Equus caballus Mitogen-activated protein kinase 14 (MAPK14)

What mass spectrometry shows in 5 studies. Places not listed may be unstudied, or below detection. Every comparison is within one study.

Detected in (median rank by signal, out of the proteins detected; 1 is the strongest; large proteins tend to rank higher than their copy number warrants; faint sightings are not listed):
  common digital extensor tendon | rank 1200 of 3800 (1 study)
  endometrium | rank 850 of 2000 (1 study)
  superficial digital flexor tendon | rank 1500 of 4600 (1 study)
  deep digital flexor tendon | rank 1400 of 3900 (1 study)
  left atrium | rank 1400 of 3100 (3 studies, 1000 to 1800)
  left ventricle | rank 1600 of 3600 (2 studies, 1500 to 1700)
  right ventricle | rank 1900 of 4600 (1 study)
  right atrium | rank 1800 of 3900 (2 studies, 1600 to 1900)